Mus musculus P10404, MLV-related proviral Env polyprotein

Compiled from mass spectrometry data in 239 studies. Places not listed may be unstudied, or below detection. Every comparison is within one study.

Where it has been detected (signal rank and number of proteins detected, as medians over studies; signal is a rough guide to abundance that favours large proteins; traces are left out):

* blood myeloid cells	#340 of 6000 (1 study)
* RAW264.7 cells	#410 of 5100 (4 studies, 200 to 770)
* MIN6 cells	#490 of 5600 (2 studies, 260 to 720)
* mast cells	#540 of 6600 (1 study)
* immortalized macrophages	#550 of 4900 (1 study)
* bone marrow neutrophils	#570 of 4100 (2 studies, 500 to 640)
* B16 cells	#700 of 5600 (1 study)
* Pfa1 embryonic fibroblasts	#430 of 1900 (1 study)
* reticulocytes	#440 of 2000 (1 study)
* Hoxb8-FL cells	#590 of 2600 (1 study)
* Hoxb8 progenitor cells	#810 of 4800 (1 study)
* Pfa1 cells	#770 of 4100 (1 study)
* AML cells	#950 of 5600 (1 study)
* pancreatic cancer cells	#1100 of 7100 (1 study)
* femur	#1100 of 6200 (1 study)
* spinal cord neural stem cells	#1100 of 5400 (1 study)
* lung neutrophils	#940 of 4200 (1 study)
* forearm bone	#1200 of 6400 (1 study)
* pancreatic islets	#1300 of 8400 (3 studies, 670 to 3300)
* hepatocytes	#1200 of 6600 (3 studies, 830 to 2900)
* TtT/GF cells	#680 of 2000 (1 study)
* renal proximal tubule cells	#700 of 2000 (1 study)
* amniotic fluid	#360 of 530 (1 study)
* pelvis	#1300 of 6100 (1 study)
* CLU177 cells	#1000 of 4100 (1 study)
* sperm	#1100 of 4200 (3 studies, 270 to 1900)
* LLC cells	#1200 of 5500 (1 study)
* blood plasma	#510 of 920 (6 studies, 260 to 1600)
* iKras PDAC cells	#1200 of 5100 (1 study)
* kidney glomerulus	#1600 of 8800 (1 study)
* blood serum	#550 of 950 (2 studies, 420 to 680)
* hematopoietic progenitor cells	#1500 of 6600 (1 study)
* glomerulus	#1400 of 6300 (3 studies, 1300 to 1500)
* lung tumor	#1400 of 5500 (1 study)
* fetal liver HSPCs	#1200 of 3800 (1 study)
* urine	#860 of 2000 (1 study)
* MutuDC cells	#1600 of 6400 (1 study)
* IMG microglial cells	#1700 of 7700 (2 studies, 1400 to 2100)
* lineage-negative bone marrow cells	#1300 of 4000 (1 study)
* embryonic fibroblasts	#1600 of 6400 (17 studies, middle half 940 to 2300)
* Neuro-2a cells	#1300 of 3500 (3 studies, 510 to 2000)
* lymph node fibroblastic reticular cells	#1100 of 2800 (1 study)
* immortalized bone marrow-derived macrophages	#1600 of 5100 (3 studies, 1300 to 3400)
* lymph node T cells	#1900 of 7000 (1 study)
* T cells	#1700 of 5100 (2 studies, 1600 to 1800)
* Hoxb8-derived neutrophils	#1500 of 3900 (1 study)
* calvaria	#1600 of 4600 (1 study)
* full-grown oocytes	#1100 of 2200 (1 study)
* Ba/F3 cells	#1700 of 4900 (3 studies, 350 to 1800)
* prostate	#1400 of 3100 (2 studies, 820 to 1900)
* T-cell blasts	#1600 of 4100 (1 study)
* preosteoclasts	#1900 of 5600 (1 study)
* activated B cells	#2300 of 7800 (2 studies, 2000 to 2600)
* thymus	#2300 of 7800 (3 studies, 2000 to 4500)
* preMegE bone marrow progenitors	#1700 of 4200 (1 study)
* bone marrow	#1800 of 4400 (4 studies, 1300 to 2100)
* calvarial osteoblasts	#1900 of 4800 (1 study)
* muscle stem cells	#2300 of 6900 (1 study)
* cerebrospinal fluid	#1400 of 2800 (1 study)
* primary hepatocytes	#2000 of 4900 (2 studies, 1500 to 2400)
* preCFU-E bone marrow progenitors	#1900 of 4400 (1 study)
* pre-B cells	#1600 of 3100 (1 study)
* primary myoblasts	#2100 of 5000 (2 studies, 1200 to 2900)
* submandibular gland	#1800 of 3900 (1 study)
* tenocytes	#2300 of 6200 (1 study)
* CD4+ T cells	#2500 of 7100 (7 studies, 760 to 4700)
* fibroblasts	#2100 of 4800 (1 study)
* spleen	#2600 of 7500 (5 studies, 1700 to 3900)
* RIL-175 cells	#1300 of 1900 (1 study)
* Th2 cells	#2600 of 7200 (2 studies, 1500 to 3600)
* mIMCD-3 cells	#2200 of 5100 (2 studies, 1500 to 3000)
* KPK cells	#2000 of 3700 (1 study)
* intestinal organoids	#2400 of 5300 (2 studies, 2300 to 2500)
* KP-1 cells	#2000 of 3600 (1 study)
* pericytes	#2400 of 5000 (1 study)
* NCU10K cells	#2000 of 3600 (1 study)
* C2C12 cells	#2700 of 6100 (2 studies, 1200 to 4300)
* bone marrow pro/pre-B cells	#2300 of 4200 (1 study)
* visceral adipose tissue	#2800 of 6300 (2 studies, 1300 to 4400)
* naive CD4+ T cells	#2400 of 4500 (1 study)
* peritoneal macrophages	#3000 of 6800 (1 study)
* BV-2 cells	#3100 of 7100 (2 studies, 2700 to 3500)
* splenic red pulp macrophages	#3000 of 6400 (1 study)
* GT1-7 cells	#2300 of 3700 (1 study)
* cerebellum	#3100 of 6900 (1 study)
* sublingual gland	#2400 of 3900 (1 study)
* bone marrow inflammatory monocytes	#3100 of 6700 (1 study)
* colon epithelium (Mus musculus with Citrobacter rodentium)	#3100 of 6300 (1 study)
* gonadal white adipocytes	#3400 of 7600 (1 study)
* skin fibroblasts	#2800 of 5400 (1 study)
* kidney	#3400 of 7400 (3 studies, 3400 to 5000)
* aorta	#2700 of 4800 (1 study)
* kidney medullary cells	#2600 of 4200 (1 study)
* embryo head	#3500 of 7400 (1 study)
* kidney tubules	#3200 of 6100 (2 studies, 2600 to 3700)
* CD8+ T cells	#3500 of 7100 (7 studies, 1500 to 5000)
* bone marrow monocytes	#2800 of 4200 (1 study)
* B cells	#2900 of 4700 (2 studies, 1900 to 4000)
* bone marrow-derived macrophages	#3500 of 6500 (3 studies, 3300 to 5200)
* E0771 cells	#3300 of 6000 (1 study)
* cardiac outflow tract	#3400 of 6200 (1 study)
* liver	#3200 of 5300 (9 studies, middle half 2600 to 5000)
* activated CD4+ T cells	#3000 of 4400 (1 study)
* epididymal white adipose tissue	#3500 of 5900 (2 studies, 1900 to 5000)
* gonadal adipose tissue	#3700 of 6400 (1 study)
* cytotoxic T cells	#3900 of 6800 (3 studies, 3300 to 4300)
* subcutaneous adipose tissue	#3700 of 6200 (2 studies, 2600 to 4800)
* pancreas	#4100 of 7400 (2 studies, 3800 to 4400)
* cultured microglia	#4000 of 7000 (1 study)
* spinal cord stem cell cultures	#3400 of 4900 (1 study)
* Hepa 1-6 cells	#4300 of 7800 (1 study)
* B16-F10 cells	#4200 of 7400 (1 study)
* thoracic aorta	#4400 of 7900 (1 study)
* jejunum	#4400 of 7600 (2 studies, 2200 to 6600)
* heart	#3700 of 5500 (1 study)
* cancer-associated fibroblasts	#3700 of 5500 (1 study)
* intestinal epithelial cells	#4400 of 7300 (1 study)
* spleen B cells	#4000 of 5900 (2 studies, 3600 to 4400)
* lung	#4400 of 7100 (4 studies, 2900 to 5600)
* brown adipose tissue	#4800 of 7900 (1 study)
* colon epithelial cells	#4900 of 7700 (1 study)
* glomeruli	#5500 of 9700 (1 study)
* colon	#5100 of 8200 (2 studies, 5000 to 5200)
* stomach	#5100 of 8000 (2 studies, 4800 to 5300)
* hippocampal neurons	#5400 of 8000 (1 study)
* brain	#6800 of 11000 (1 study)

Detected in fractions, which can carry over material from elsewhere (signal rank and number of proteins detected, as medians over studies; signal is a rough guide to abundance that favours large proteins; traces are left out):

* B16-F10 cells, extracellular vesicles	#10 of 1400 (2 studies)
* B16-F1 cells, extracellular vesicles	#16 of 1500 (1 study)
* B16-F1R2 cells, extracellular vesicles	#17 of 1500 (1 study)
* RAW264.7 cells, exosomes	#13 of 790 (1 study)
* K7M2 cells, extracellular vesicles	#25 of 700 (1 study)
* RAW264.7 cells, extracellular vesicles	#30 of 930 (1 study)
* RAW264.7 cells, culture medium	#40 of 680 (1 study)
* cultured cancer cell lines, extracellular vesicles	#90 of 1400 (1 study)
* T-cell blasts, T-cell immunological synaptosomes	#160 of 3300 (1 study)
* iKras PDAC cells, RNA-bound proteins (OOPS interface)	#130 of 2200 (1 study)
* brain endothelial cells, extracellular vesicles	#220 of 4900 (1 study)
* MIN6 cells, extracellular vesicles	#110 of 1100 (1 study)
* blood serum, VLDL	#130 of 960 (1 study)
* blood serum, chylomicrons	#81 of 320 (1 study)
* cytotoxic T cells, extracellular vesicles	#120 of 590 (1 study)
* pancreatic cancer cells, cell surface	#120 of 590 (1 study)
* T-cell blasts, exosomes	#330 of 3100 (1 study)
* blood serum, glycoprotein enrichment	#160 of 600 (1 study)
* pancreatic cancer cell lines, culture medium	#160 of 650 (1 study)
* hepatic stellate cells, membranes	#420 of 3900 (1 study)
* MC3T3-E1 osteoblasts, extracellular vesicles	#180 of 650 (1 study)
* 9091 pancreatic cancer cells, culture medium	#380 of 2700 (1 study)
* induced regulatory T cells, cell surface	#370 of 2400 (1 study)
* TKE2 cells, extracellular vesicles	#280 of 1200 (1 study)
* SCLC cells, extracellular vesicles	#390 of 2300 (1 study)
* E0771 LM2 cells, plasma membrane	#500 of 3300 (1 study)
* 8661 pancreatic cancer cells, culture medium	#470 of 2600 (1 study)
* MC38 cells, culture medium	#430 of 1800 (1 study)
* pancreatic cancer cells, culture medium	#600 of 2800 (1 study)
* bone marrow-derived macrophages, phagosomes	#580 of 2100 (1 study)
* GT1-7 cells, light organelle pellet	#770 of 3500 (1 study)
* bone marrow neutrophils, neutrophil extracellular traps	#1100 of 4600 (1 study)
* bone marrow neutrophils, neutrophil extracellular traps (Mus musculus with SFTS virus)	#1100 of 4200 (1 study)
* bone marrow, membranes	#1600 of 8500 (1 study)

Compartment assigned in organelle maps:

* plasma membrane	cortical neurons, primary neurons

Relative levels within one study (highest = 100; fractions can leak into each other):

* BV-2 cells 100, cultured microglia 75, microglia 3
* kidney 100, liver 72, brain 45
* bone marrow 100, spleen 75, gonadal adipose tissue 40, liver 32, down to lung 16
* fractions of 4T1 cells: motile vesicles 100, small extracellular vesicles 63, large extracellular vesicles 31, blebbisomes 16, down to 2800 g pellet 8

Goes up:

* low-quality vs standard-quality feeder layer, medium at 6 h — conditioned medium of lethally irradiated mouse 3T3-J2 fibroblast feeder cells — 3.7x (n=3)
* low-quality vs standard-quality feeder layer, medium at 16 h — conditioned medium of lethally irradiated mouse 3T3-J2 fibroblast feeder cells — 3.1x (n=3)
* LPS + IL-4 stimulation vs naive — primary B cells from mouse lymph nodes, activated in culture — 4.3x (n=3)
* activated vs naive — primary B cells from mouse lymph nodes — 9.6x (n=3)
* LPS and IL-4 (24 h) vs naive — CD19+ B cells sorted from lymph nodes of adult C57BL/6 mice — 3.1x (n=3)
* anti-IgM + anti-CD40 (40 h) vs naive — B cells purified from lymph nodes of adult C57BL/6 mice — 3.4x (n=3)
* malaria-associated ARDS at 7 days post-infection vs uninfected control — serum of adult male DBA/2 mice — 2x (n=4)
* malaria-associated ARDS at 7 days post-infection vs uninfected control — TCA/acetone-precipitated serum of adult male DBA/2 mice — 3.7x (n=4)
* Compound 27 Elovl1 inhibitor (5 days) vs vehicle — cytoplasmic fraction of bone marrow cells from INR leukemic mice co-cultured with bone marrow endothelial cells — 2.5x (n=3)
* Compound 27 Elovl1 inhibitor (7 days) vs vehicle — membrane fraction of bone marrow cells from INR leukemic mice co-cultured with bone marrow endothelial cells — 1.9x (n=3)
* insulin (10 nM, 6 h) vs untreated — conditioned serum-free medium of differentiated C2C12 myotubes — 2.3x (n=5)
* Cstb knockout vs wild type — cerebellar synaptosomes of postnatal day 14 mice — 1.6x (n=5)
* wild-type C. rodentium-attached cells (6 dpi) vs uninfected — EpCAM+ colonic epithelial cells sorted from distal colon of C57BL/6 mice — 2.9x (n=3)
* CRM12 C. rodentium-attached cells (6 dpi) vs uninfected — EpCAM+ colonic epithelial cells sorted from distal colon of C57BL/6 mice — 2.7x (n=3)
* Dmxl1 and Dmxl2 double knockout vs control sgRNA — conditioned Opti-MEM medium (secretome) of doxycycline-induced Cas9 mouse embryonic fibroblasts — 12x (n=5)
* 6-AN/Cys@ZIF-8 (24 h) vs untreated — mouse Hepa1-6 hepatoma cells — 1.7x (n=4)
* wild-type Citrobacter rodentium infection vs uninfected — intestinal epithelial cells isolated from the colon of mice — 2.2x (n=2)
* CCl4 vs olive oil control — liver of male C57BL/6 mice — 1.7x (n=3)
* liver-specific Lonp1 knockout vs wild type — liver of mice — 2x (n=3)
* bleomycin (21 days) vs PBS, in wild type — lung of adult C57BL/6J mice — 1.3x (n=3)
* IL-4 vs untreated — cultured primary mouse mast cells — 3.9x (n=4)
* IgE and IL-4 vs untreated — cultured primary mouse mast cells — 4.4x (n=4)
* IL-4 and IL-33 vs untreated — cultured primary mouse mast cells — 2.6x (n=4)
* IgE, IL-4 and IL-33 vs untreated — cultured primary mouse mast cells — 2.6x (n=4)
* day 21 vs day 7 of osteogenic differentiation — matrix vesicles isolated from extracellular matrix of MC3T3-E1 mouse osteoblast cultures — 1.4x (n=3)
* APP NL-G-F knock-in vs wild type, 12 months old — CD11b-positive microglia isolated from cerebrum of mice — 3.1x (n=3)
* RNF185 shRNA knockdown vs empty pLKO vector control — mouse prostate cancer MPC3 cells — 1.5x (n=3)
* bafilomycin A1 vs mock — MutuDC dendritic cell line from mouse — 1.7x (n=3)
* 24 h activation with anti-CD3/CD28 vs resting, young mice — naive CD4+ T cells purified from spleens of mice — 6.1x (n=3)
* postnatal day 15 vs day 10 — oocytes isolated from mouse ovaries — quantified only in P15 (n=6)
* IFN-γ activation vs resting — phagosomes isolated from RAW264.7 mouse macrophages — 7.1x (n=3)
* Pkp2 conditional knockout vs control — right ventricle of mice — 2x (n=5)
* Marchf1 knockout vs wild type — splenic dendritic cells of mice — 3.9x (n=2)
* hypoxia vs normoxia, wild type — murine T cells — 2.2x (n=4)
* aged vs young, in males — tear fluid of C57BL/6 mice — 3.4x (n=11)

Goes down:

* trametinib plus nintedanib (3 days) vs untreated — secreted proteins in concentrated culture supernatant of mouse 9091 pancreatic cancer cells — 25x (n=3)
* trametinib plus nintedanib (7 days) vs untreated — secreted proteins in concentrated culture supernatant of mouse 9091 pancreatic cancer cells — 26x (n=3)
* Myc knockout vs control — splenic follicular B cells from mice, sorted and activated in culture with anti-IgM and IL-4 for 24 h — 2.2x (n=3)
* MYCi361 vs untreated, both activated — primary B cells from mouse lymph nodes — 2.8x (n=3)
* blastocyst vs full-grown oocyte — blastocysts from C57BL/6J female x PWK/PhJ male mice, cultured in vitro from 8-cell embryos vs full-grown oocytes of C57BL/6J female mice — quantified only in Full-grown oocyte (n=2)
* Zbed6 knockout vs wild type — C2C12 mouse myoblast cells — 1.6x
* C. rodentium-attached vs non-attached cells, wild-type infection at 6 dpi — EpCAM+ colonic epithelial cells sorted from distal colon of C57BL/6 mice — 1.6x (n=3)
* C. rodentium-attached vs non-attached cells, CRM12 infection at 6 dpi — EpCAM+ colonic epithelial cells sorted from distal colon of C57BL/6 mice — 1.5x (n=3)
* cycloheximide vs none, during 4.5 h anti-CD3 restimulation, wild type — in vitro activated cytotoxic T lymphocytes from mouse, maintained in IL-2 — 2.5x (n=4)
* cycloheximide vs none, during 4.5 h anti-CD3 restimulation, Usp30 knockout — in vitro activated cytotoxic T lymphocytes from mouse, maintained in IL-2 — 1.8x (n=4)
* medium from Atg7 knockout adipocytes vs medium from wild type adipocytes, both on high-fat diet — medium conditioned for 24 h by gonadal white adipose tissue adipocytes from high-fat-diet-fed mice — 2.7x (n=4)
* day 4 neutrophils vs day 0 progenitors, control cells — neutrophils differentiated from mouse Hoxb8 cells for 4 days vs mouse Hoxb8 cell-derived progenitors, before differentiation — 1.7x (n=3)
* LPS (24 h) vs untreated, in wild type cells — immortalized adult-derived mouse microglial (IMG) cells — 1.5x (n=3)
* NPLC0393 vs no NPLC0393, both with CCl4 — liver of male C57BL/6 mice — 1.5x (n=3)
* Neisseria OMVs (50 µg/mL, 24 h) vs PBS — mouse macrophages in culture — 2.1x (n=3)
* lean-mouse adipocyte EVs (ultracentrifugation) vs vehicle — SILAC heavy-labelled mouse MIN6 insulinoma cells — 1.5x (n=4)
* 4F mini-oocytes (day 21) vs in vivo fully grown oocytes — oocyte-like cells (mini-oocytes) induced in culture from mouse embryonic stem cells vs fully grown oocytes collected from ovaries of mice — quantified only in In vivo oocytes (n=3)
* 8F mini-oocytes (day 21) vs in vivo fully grown oocytes — oocyte-like cells (mini-oocytes) induced in culture from mouse embryonic stem cells vs fully grown oocytes collected from ovaries of mice — quantified only in In vivo oocytes (n=3)
* CpG vs mock — MutuDC dendritic cell line from mouse — 2.1x (n=3)
* BB94 vs DMSO — conditioned medium of cultured pancreatic cancer cells derived from KPCP mouse tumors — 2.3x (n=3)
* repeated LPS stimulation (LPS-tolerant) vs single LPS stimulation — serum-free culture medium (secretome) of mouse RAW264.7 macrophages — 3.8x (n=4)
* Psmb7 knockout vs ROSA control knockout, untreated — RAW264.7-Dox-Cas9 mouse macrophage cells with Cas9 induced by doxycycline — 1.7x (n=3)
* Psmb7 knockout vs ROSA control knockout, both stimulated with LPS — RAW264.7-Dox-Cas9 mouse macrophage cells with Cas9 induced by doxycycline — 1.5x (n=3)
* dietary restriction vs ad libitum feeding — small intestinal crypts of young mice — 1.9x (n=4)
* 4 weeks vs 1 week of age — spleen of C57BL/6J mice — 2.5x (n=10)
* 8 weeks vs 4 weeks of age — spleen of C57BL/6J mice — 1.7x (n=10)

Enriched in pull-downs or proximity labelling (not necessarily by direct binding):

* hydroxylamine-treated vs no-hydroxylamine control, untreated cells — acyl-biotin exchange pull-downs from immortalized mouse bone marrow-derived macrophages — 10x (n=3)
* hydroxylamine-treated vs no-hydroxylamine control, LPS-stimulated cells — acyl-biotin exchange pull-downs from immortalized mouse bone marrow-derived macrophages — 13x (n=3)
* HA-mGBP2 pull-down vs empty vector pull-down, both infected with Toxoplasma gondii ME49 for 2 h — anti-HA pull-downs from IFN-γ-stimulated mGBP2-knockout mouse embryonic fibroblasts — 2.2x (n=5)

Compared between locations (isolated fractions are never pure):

* MoVes vs small EVs — extracellular vesicles from mouse 4T1 breast cancer cells — 1.7x higher (n=3)
* MoVes vs large EVs — extracellular vesicles from mouse 4T1 breast cancer cells — 2.9x higher (n=3)
* kidney vs brain — Mus musculus — 2.2x higher (n=2)
* kidney vs liver, ZT4 — Mus musculus nuclear extract — 3.7x higher (n=3)
* TIS vs parental cell lysate — Mus musculus T-cell blasts — 28x higher (n=3)
* exosomes vs parental cell lysate — Mus musculus T-cell blasts — 15x higher (n=3)
* TIS vs parental cell lysate — Mus musculus T-cell blasts — 15x higher (n=3)
* exosomes vs parental cell lysate — Mus musculus T-cell blasts — 60x higher (n=3)
* CD8+ vs CD4+ T-cell blast lysate — Mus musculus T-cell blasts — 2.6x lower (n=3)

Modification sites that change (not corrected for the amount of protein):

* S276 O-GalNAc glycosylation (P10404): Galnt3 knockout vs wild type — submandibular gland of six-month-old female mice — 2.2x lower (n=2)